**Ribosomal protein L15 (MGAL_10B017926) in Mytilus galloprovincialis**

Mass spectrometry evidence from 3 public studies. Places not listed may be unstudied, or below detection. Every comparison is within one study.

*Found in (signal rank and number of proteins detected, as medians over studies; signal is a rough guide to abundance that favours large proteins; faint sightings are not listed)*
- oocytes — #640 of 2700 (1 study)
- gill — #870 of 3600 (1 study)
- hemocytes — #480 of 1100 (1 study)